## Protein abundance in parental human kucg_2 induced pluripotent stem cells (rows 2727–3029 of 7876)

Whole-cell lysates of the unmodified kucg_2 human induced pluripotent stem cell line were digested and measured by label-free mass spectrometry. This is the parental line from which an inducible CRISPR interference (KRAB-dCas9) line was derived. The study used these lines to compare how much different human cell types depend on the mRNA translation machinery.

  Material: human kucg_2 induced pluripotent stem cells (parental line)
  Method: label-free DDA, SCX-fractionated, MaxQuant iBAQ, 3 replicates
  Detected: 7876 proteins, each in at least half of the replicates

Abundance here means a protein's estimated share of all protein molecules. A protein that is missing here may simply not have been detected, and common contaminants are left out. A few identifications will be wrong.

| symbol | protein | abundance (ppm) |
| --- | --- | --- |
| NECTIN2 | Nectin-2 | 26 |
| ITM2B | Integral membrane protein 2B | 26 |
| LAGE3 | EKC/KEOPS complex subunit LAGE3 | 26 |
| TRIM33 | E3 ubiquitin-protein ligase TRIM33 | 26 |
| UBE3A | Ubiquitin-protein ligase E3A | 26 |
| TFB2M | Dimethyladenosine transferase 2, mitochondrial | 26 |
| GNG2 | Guanine nucleotide-binding protein G(I)/G(S)/G(O) subunit gamma-2 | 26 |
| FLAD1 | FAD synthase | 26 |
| RAB3GAP2 | Rab3 GTPase-activating protein non-catalytic subunit | 26 |
| DSG2 | Desmoglein-2 | 26 |
| ABHD12 | Lysophosphatidylserine lipase ABHD12 | 26 |
| GSK3B | Glycogen synthase kinase-3 beta | 26 |
| BIRC5 | Baculoviral IAP repeat-containing protein 5 | 26 |
| CHAF1B | Chromatin assembly factor 1 subunit B | 26 |
| NUP214 | Nuclear pore complex protein Nup214 | 26 |
| FZD7 | Frizzled-7 | 26 |
| DDX24 | ATP-dependent RNA helicase DDX24 | 26 |
| SUGP2 | SURP and G-patch domain-containing protein 2 | 26 |
| POLR1C | DNA-directed RNA polymerases I and III subunit RPAC1 | 26 |
| COX20 | Cytochrome c oxidase assembly protein COX20, mitochondrial | 26 |
| POLR1E | DNA-directed RNA polymerase I subunit RPA49 | 26 |
| OSBPL8 | Oxysterol-binding protein-related protein 8 | 26 |
| LSG1 | Large subunit GTPase 1 homolog | 26 |
| TARBP2 | RISC-loading complex subunit TARBP2 | 26 |
| AK6 | Adenylate kinase isoenzyme 6 | 26 |
| B2M | Beta-2-microglobulin | 26 |
| METTL16 | RNA N(6)-adenosine-methyltransferase METTL16 | 26 |
| QTRT1 | Queuine tRNA-ribosyltransferase catalytic subunit 1 | 26 |
| RIC8B | Chaperone Ric-8B | 26 |
| GPM6B | Neuronal membrane glycoprotein M6-b | 26 |
| UBL7 | Ubiquitin-like protein 7 | 26 |
| ARRB2 | Beta-arrestin-2 | 26 |
| LAMTOR3 | Ragulator complex protein LAMTOR3 | 26 |
| ZCCHC8 | Zinc finger CCHC domain-containing protein 8 | 26 |
| YIF1A | Protein YIF1A | 26 |
| PDCD2L | Programmed cell death protein 2-like | 26 |
| CHP1 | Calcineurin B homologous protein 1 | 26 |
| RAB3GAP1 | Rab3 GTPase-activating protein catalytic subunit | 26 |
| EIF2B3 | Translation initiation factor eIF2B subunit gamma | 26 |
| RECQL5 | ATP-dependent DNA helicase Q5 | 26 |
| ING5 | Inhibitor of growth protein 5 | 26 |
| POLD2 | DNA polymerase delta subunit 2 | 26 |
| ARL6IP4 | ADP-ribosylation factor-like protein 6-interacting protein 4 | 25 |
| GINS1 | DNA replication complex GINS protein PSF1 | 25 |
| DNAJC3 | DnaJ homolog subfamily C member 3 | 25 |
| SMARCA1 | SWI/SNF-related matrix-associated actin-dependent regulator of chromatin subfamily A member 1 | 25 |
| TMEM70 | Transmembrane protein 70, mitochondrial | 25 |
| DHX38 | Pre-mRNA-splicing factor ATP-dependent RNA helicase PRP16 | 25 |
| GCLC | Glutamate--cysteine ligase catalytic subunit | 25 |
| GALNT1 | Polypeptide N-acetylgalactosaminyltransferase 1 | 25 |
| PARVA | Alpha-parvin | 25 |
| HIP1 | Huntingtin-interacting protein 1 | 25 |
| MRPS33 | Small ribosomal subunit protein mS33 | 25 |
| NSUN5 | 28S rRNA (cytosine-C(5))-methyltransferase | 25 |
| DSP | Desmoplakin | 25 |
| NRBP1 | Nuclear receptor-binding protein | 25 |
| GABARAPL1 | Gamma-aminobutyric acid receptor-associated protein-like 1 | 25 |
| SLC39A7 | Zinc transporter SLC39A7 | 25 |
| YLPM1 | YLP motif-containing protein 1 | 25 |
| ADPRS | ADP-ribosylhydrolase ARH3 | 25 |
| GNAO1 | Guanine nucleotide-binding protein G(o) subunit alpha | 25 |
| PITPNA | Phosphatidylinositol transfer protein alpha isoform | 25 |
| MEAF6 | Chromatin modification-related protein MEAF6 | 25 |
| REEP6 | Receptor expression-enhancing protein 6 | 25 |
| MRPS12 | Small ribosomal subunit protein uS12m | 25 |
| IMPDH1 | Inosine-5'-monophosphate dehydrogenase 1 | 25 |
| ZC3H14 | Zinc finger CCCH domain-containing protein 14 | 25 |
| IMPA2 | Inositol monophosphatase 2 | 25 |
| MSI2 | RNA-binding protein Musashi homolog 2 | 25 |
| NDUFB11 | NADH dehydrogenase [ubiquinone] 1 beta subcomplex subunit 11, mitochondrial | 25 |
| PIK3CB | Phosphatidylinositol 4,5-bisphosphate 3-kinase catalytic subunit beta isoform | 25 |
| AATF | Protein AATF | 25 |
| PRCC | Proline-rich protein PRCC | 25 |
| METTL13 | eEF1A lysine and N-terminal methyltransferase | 25 |
| TMEM209 | Transmembrane protein 209 | 25 |
| MRPL27 | Large ribosomal subunit protein bL27m | 25 |
| GNAS | Guanine nucleotide-binding protein G(s) subunit alpha isoforms XLas | 25 |
| SDC2 | Syndecan-2 | 25 |
| SMIM20 | Small integral membrane protein 20 | 25 |
| TIMM10 | Mitochondrial import inner membrane translocase subunit Tim10 | 25 |
| ATXN7L3B | Ataxin-7-like protein 3B | 25 |
| COIL | Coilin | 25 |
| DNTTIP2 | Deoxynucleotidyltransferase terminal-interacting protein 2 | 25 |
| NDUFAF3 | NADH dehydrogenase [ubiquinone] 1 alpha subcomplex assembly factor 3 | 25 |
| MAD2L2 | Mitotic spindle assembly checkpoint protein MAD2B | 25 |
| CLASP1 | CLIP-associating protein 1 | 25 |
| RAP1GDS1 | Rap1 GTPase-GDP dissociation stimulator 1 | 25 |
| UBQLN2 | Ubiquilin-2 | 25 |
| DDX50 | ATP-dependent RNA helicase DDX50 | 25 |
| EIF2B4 | Translation initiation factor eIF2B subunit delta | 25 |
| SMAD2 | Mothers against decapentaplegic homolog 2 | 25 |
| CNOT10 | CCR4-NOT transcription complex subunit 10 | 25 |
| RMDN1 | Regulator of microtubule dynamics protein 1 | 24 |
| CTSA | Lysosomal protective protein | 24 |
| FIP1L1 | Pre-mRNA 3'-end-processing factor FIP1 | 24 |
| GOSR1 | Golgi SNAP receptor complex member 1 | 24 |
| CCDC86 | Coiled-coil domain-containing protein 86 | 24 |
| TP53I3 | Quinone oxidoreductase PIG3 | 24 |
| DDA1 | DET1- and DDB1-associated protein 1 | 24 |
| ZNF483 | Zinc finger protein 483 | 24 |
| SAAL1 | Protein SAAL1 | 24 |
| ACP2 | Lysosomal acid phosphatase | 24 |
| CBL | E3 ubiquitin-protein ligase CBL | 24 |
| CHAMP1 | Chromosome alignment-maintaining phosphoprotein 1 | 24 |
| OCLN | Occludin | 24 |
| MPG | DNA-3-methyladenine glycosylase | 24 |
| PIP4K2C | Phosphatidylinositol 5-phosphate 4-kinase type-2 gamma | 24 |
| ADAM10 | Disintegrin and metalloproteinase domain-containing protein 10 | 24 |
| SH3GLB2 | Endophilin-B2 | 24 |
| C19orf53 | Leydig cell tumor 10 kDa protein homolog | 24 |
| RAP2A | Ras-related protein Rap-2a | 24 |
| NOL9 | Polynucleotide 5'-hydroxyl-kinase NOL9 | 24 |
| STX4 | Syntaxin-4 | 24 |
| ACAA1 | 3-ketoacyl-CoA thiolase, peroxisomal | 24 |
| OFD1 | Centriole and centriolar satellite protein OFD1 | 24 |
| LEMD2 | LEM domain-containing protein 2 | 24 |
| PHAX | Phosphorylated adapter RNA export protein | 24 |
| TCF7L1 | Transcription factor 7-like 1 | 24 |
| RABAC1 | Prenylated Rab acceptor protein 1 | 24 |
| UNC45A | Protein unc-45 homolog A | 24 |
| CDK9 | Cyclin-dependent kinase 9 | 24 |
| GIPC1 | PDZ domain-containing protein GIPC1 | 24 |
| NT5C | 5'(3')-deoxyribonucleotidase, cytosolic type | 24 |
| RBM26 | RNA-binding protein 26 | 24 |
| ARPC1B | Actin-related protein 2/3 complex subunit 1B | 24 |
| TCEAL4 | Transcription elongation factor A protein-like 4 | 24 |
| TRIP13 | Pachytene checkpoint protein 2 homolog | 24 |
| BEND3 | BEN domain-containing protein 3 | 24 |
| HDDC2 | 5'-deoxynucleotidase HDDC2 | 24 |
| SQLE | Squalene monooxygenase | 24 |
| NUDT2 | Bis(5'-nucleosyl)-tetraphosphatase [asymmetrical] | 24 |
| NOPCHAP1 | NOP protein chaperone 1 | 24 |
| MTFP1 | Mitochondrial fission process protein 1 | 24 |
| IQGAP2 | Ras GTPase-activating-like protein IQGAP2 | 24 |
| AKAP8L | A-kinase anchor protein 8-like | 24 |
| TST | Thiosulfate sulfurtransferase | 24 |
| MRPL48 | Large ribosomal subunit protein mL48 | 24 |
| DDX20 | Probable ATP-dependent RNA helicase DDX20 | 24 |
| AGK | Acylglycerol kinase, mitochondrial | 24 |
| RABL3 | Rab-like protein 3 | 24 |
| NOC4L | Nucleolar complex protein 4 homolog | 24 |
| MRPL37 | Large ribosomal subunit protein mL37 | 24 |
| UBE2D1/UBE2D4 | Ubiquitin-conjugating enzyme E2 D1 | 24 |
| NDUFAF4 | NADH dehydrogenase [ubiquinone] 1 alpha subcomplex assembly factor 4 | 24 |
| STRN3 | Striatin-3 | 24 |
| ZNF281 | Zinc finger protein 281 | 24 |
| GTF3C3 | General transcription factor 3C polypeptide 3 | 24 |
| HBS1L | HBS1-like protein | 24 |
| CHAF1A | Chromatin assembly factor 1 subunit A | 24 |
| POLR1B | DNA-directed RNA polymerase I subunit RPA2 | 24 |
| RBM42 | RNA-binding protein 42 | 24 |
| PACSIN3 | Protein kinase C and casein kinase substrate in neurons protein 3 | 23 |
| AARSD1 | Alanyl-tRNA editing protein Aarsd1 | 23 |
| SAP30 | Histone deacetylase complex subunit SAP30 | 23 |
| FASTKD2 | FAST kinase domain-containing protein 2, mitochondrial | 23 |
| PTGES2 | Prostaglandin E synthase 2 | 23 |
| CHMP7 | Charged multivesicular body protein 7 | 23 |
| HTATSF1 | 17S U2 SnRNP complex component HTATSF1 | 23 |
| EMC6 | ER membrane protein complex subunit 6 | 23 |
| RCE1 | CAAX prenyl protease 2 | 23 |
| FHL2 | Four and a half LIM domains protein 2 | 23 |
| PNMA1 | Paraneoplastic antigen Ma1 | 23 |
| CDK16 | Cyclin-dependent kinase 16 | 23 |
| CDC16 | Cell division cycle protein 16 homolog | 23 |
| SEC24A | Protein transport protein Sec24A | 23 |
| MIS18A | Protein Mis18-alpha | 23 |
| ISY1 | Pre-mRNA-splicing factor ISY1 homolog | 23 |
| OSGEP | tRNA N6-adenosine threonylcarbamoyltransferase | 23 |
| KHDRBS3 | KH domain-containing, RNA-binding, signal transduction-associated protein 3 | 23 |
| CCDC43 | Coiled-coil domain-containing protein 43 | 23 |
| ITM2C | Integral membrane protein 2C | 23 |
| OTUD6B | Deubiquitinase OTUD6B | 23 |
| BCAM | Basal cell adhesion molecule | 23 |
| PEX19 | Peroxisomal biogenesis factor 19 | 23 |
| SYT1 | Synaptotagmin-1 | 23 |
| PRKAR2B | cAMP-dependent protein kinase type II-beta regulatory subunit | 23 |
| EPB41 | Protein 4.1 | 23 |
| AKAP1 | A-kinase anchor protein 1, mitochondrial | 23 |
| EMC8 | ER membrane protein complex subunit 8 | 23 |
| MRPL24 | Large ribosomal subunit protein uL24m | 23 |
| MRM3 | rRNA methyltransferase 3, mitochondrial | 23 |
| CD74 | HLA class II histocompatibility antigen gamma chain | 23 |
| RYBP | RING1 and YY1-binding protein | 23 |
| ARMCX3 | Armadillo repeat-containing X-linked protein 3 | 23 |
| PRKCI | Protein kinase C iota type | 23 |
| TRAPPC5 | Trafficking protein particle complex subunit 5 | 23 |
| NRAS | GTPase NRas | 23 |
| MAD1L1 | Mitotic spindle assembly checkpoint protein MAD1 | 23 |
| YTHDF1 | YTH domain-containing family protein 1 | 23 |
| STXBP3 | Syntaxin-binding protein 3 | 23 |
| TAMM41 | Phosphatidate cytidylyltransferase, mitochondrial | 23 |
| SPTLC2 | Serine palmitoyltransferase 2 | 23 |
| COMT | Catechol O-methyltransferase | 23 |
| VMP1 | Vacuole membrane protein 1 | 23 |
| CGGBP1 | CGG triplet repeat-binding protein 1 | 23 |
| CCDC59 | Thyroid transcription factor 1-associated protein 26 | 23 |
| TAB1 | TGF-beta-activated kinase 1 and MAP3K7-binding protein 1 | 23 |
| GMPPA | Mannose-1-phosphate guanylyltransferase regulatory subunit alpha | 23 |
| CSRP1 | Cysteine and glycine-rich protein 1 | 23 |
| MBOAT7 | Membrane-bound acylglycerophosphatidylinositol O-acyltransferase MBOAT7 | 23 |
| ZNF664 | Zinc finger protein 664 | 23 |
| UBE2Q1 | Ubiquitin-conjugating enzyme E2 Q1 | 22 |
| WASHC5 | WASH complex subunit 5 | 22 |
| LRWD1 | Leucine-rich repeat and WD repeat-containing protein 1 | 22 |
| ORC5 | Origin recognition complex subunit 5 | 22 |
| CSNK1E | Casein kinase I isoform epsilon | 22 |
| TRNT1 | CCA tRNA nucleotidyltransferase 1, mitochondrial | 22 |
| HTATIP2 | Protein HTATIP2 | 22 |
| PPP1R8 | Nuclear inhibitor of protein phosphatase 1 | 22 |
| TRIP12 | E3 ubiquitin-protein ligase TRIP12 | 22 |
| PIH1D1 | PIH1 domain-containing protein 1 | 22 |
| ARFGAP2 | ADP-ribosylation factor GTPase-activating protein 2 | 22 |
| TMEM43 | Transmembrane protein 43 | 22 |
| POU2F1 | POU domain, class 2, transcription factor 1 | 22 |
| THUMPD3 | tRNA (guanine(6)-N(2))-methyltransferase THUMP3 | 22 |
| ELP3 | Elongator complex protein 3 | 22 |
| TTK | Dual specificity protein kinase TTK | 22 |
| SLC31A1 | High affinity copper uptake protein 1 | 22 |
| PRORP | Mitochondrial ribonuclease P catalytic subunit | 22 |
| PRPSAP1 | Phosphoribosyl pyrophosphate synthase-associated protein 1 | 22 |
| TOR1AIP1 | Torsin-1A-interacting protein 1 | 22 |
| DYRK1A | Dual specificity tyrosine-phosphorylation-regulated kinase 1A | 22 |
| ZFAND5 | AN1-type zinc finger protein 5 | 22 |
| NDUFC2/NDUFC2-KCTD14 | NADH dehydrogenase [ubiquinone] 1 subunit C2 | 22 |
| SLC7A8 | Large neutral amino acids transporter small subunit 2 | 22 |
| EIF2B5 | Translation initiation factor eIF2B subunit epsilon | 22 |
| RPP38 | Ribonuclease P protein subunit p38 | 22 |
| SYNGR1 | Synaptogyrin-1 | 22 |
| PIK3C2A | Phosphatidylinositol 4-phosphate 3-kinase C2 domain-containing subunit alpha | 22 |
| FAF1 | FAS-associated factor 1 | 22 |
| UTP6 | U3 small nucleolar RNA-associated protein 6 homolog | 22 |
| TARS2 | Threonine--tRNA ligase, mitochondrial | 22 |
| NFYB | Nuclear transcription factor Y subunit beta | 22 |
| MYC | Myc proto-oncogene protein | 22 |
| GATC | Glutamyl-tRNA(Gln) amidotransferase subunit C, mitochondrial | 22 |
| TRIP4 | Activating signal cointegrator 1 | 22 |
| TOX4 | TOX high mobility group box family member 4 | 22 |
| GTF3C1 | General transcription factor 3C polypeptide 1 | 22 |
| GNG4 | Guanine nucleotide-binding protein G(I)/G(S)/G(O) subunit gamma-4 | 22 |
| EXOC7 | Exocyst complex component 7 | 22 |
| MACF1 | Microtubule actin crosslinking factor 1 | 22 |
| SFT2D2 | Vesicle transport protein SFT2B | 22 |
| POMP | Proteasome maturation protein | 22 |
| DNAJC10 | DnaJ homolog subfamily C member 10 | 22 |
| MRGBP | MRG/MORF4L-binding protein | 22 |
| TMEM63B | Mechanosensitive cation channel TMEM63B | 22 |
| PXN | Paxillin | 21 |
| WDR33 | pre-mRNA 3' end processing protein WDR33 | 21 |
| SHMT1 | Serine hydroxymethyltransferase, cytosolic | 21 |
| CHMP3 | Charged multivesicular body protein 3 | 21 |
| ERVK3-1 | Endogenous retrovirus group K3 member 1 | 21 |
| COMMD9 | COMM domain-containing protein 9 | 21 |
| CDCA5 | Sororin | 21 |
| MRPL34 | Large ribosomal subunit protein bL34m | 21 |
| RAMAC/RAMACL | RNA guanine-N7 methyltransferase activating subunit | 21 |
| CLPP | ATP-dependent Clp protease proteolytic subunit, mitochondrial | 21 |
| NAF1 | H/ACA ribonucleoprotein complex non-core subunit NAF1 | 21 |
| ADO | 2-aminoethanethiol dioxygenase | 21 |
| FAM241B | Protein FAM241B | 21 |
| GTF2E1 | General transcription factor IIE subunit 1 | 21 |
| CDK5RAP3 | CDK5 regulatory subunit-associated protein 3 | 21 |
| NANOGP1/NANOG/NANOGP8 | Putative homeobox protein NANOG2 | 21 |
| ATP13A1 | Endoplasmic reticulum transmembrane helix translocase | 21 |
| UBE2G2 | Ubiquitin-conjugating enzyme E2 G2 | 21 |
| RDH14 | Retinol dehydrogenase 14 | 21 |
| SNCA | Alpha-synuclein | 21 |
| THAP11 | THAP domain-containing protein 11 | 21 |
| ATPAF1 | ATP synthase mitochondrial F1 complex assembly factor 1 | 21 |
| NUCB2 | Nucleobindin-2 | 21 |
| NOL10 | Nucleolar protein 10 | 21 |
| NUDT15 | Nucleotide triphosphate diphosphatase NUDT15 | 21 |
| GPAM | Glycerol-3-phosphate acyltransferase 1, mitochondrial | 21 |
| GLUL | Glutamine synthetase | 21 |
| MYADM | Myeloid-associated differentiation marker | 21 |
| MED9 | Mediator of RNA polymerase II transcription subunit 9 | 21 |
| ATP6V0A1 | V-type proton ATPase 116 kDa subunit a 1 | 21 |
| MRPL54 | Large ribosomal subunit protein mL54 | 21 |
| MRPL21 | Large ribosomal subunit protein bL21m | 21 |
| ZC3H11A | Zinc finger CCCH domain-containing protein 11A | 21 |
| CPD | Carboxypeptidase D | 21 |
| CCDC25 | Coiled-coil domain-containing protein 25 | 21 |
| AKT1S1 | Proline-rich AKT1 substrate 1 | 21 |
| XAB2 | Pre-mRNA-splicing factor SYF1 | 21 |
| PLPP2 | Phospholipid phosphatase 2 | 21 |
| CDKAL1 | Threonylcarbamoyladenosine tRNA methylthiotransferase | 21 |
| TRAM1 | Translocating chain-associated membrane protein 1 | 21 |
| DUSP3 | Dual specificity protein phosphatase 3 | 21 |
| UBE4B | Ubiquitin conjugation factor E4 B | 21 |
| NUP188 | Nucleoporin NUP188 | 21 |
| RPIA | Ribose-5-phosphate isomerase | 21 |
| LSR | Lipolysis-stimulated lipoprotein receptor | 21 |
| OSBPL9 | Oxysterol-binding protein-related protein 9 | 21 |
| PCM1 | Pericentriolar material 1 protein | 21 |
| LMF2 | Lipase maturation factor 2 | 21 |
| CWC22 | Pre-mRNA-splicing factor CWC22 homolog | 21 |
| YTHDC1 | YTH domain-containing family protein | 21 |
| TFB1M | Dimethyladenosine transferase 1, mitochondrial | 21 |
| NVL | Nuclear valosin-containing protein-like | 21 |
| DCPS | m7GpppX diphosphatase | 21 |
| RWDD4 | RWD domain-containing protein 4 | 21 |
| LANCL1 | Glutathione S-transferase LANCL1 | 21 |
| SORT1 | Sortilin | 21 |
| STX6 | Syntaxin-6 | 21 |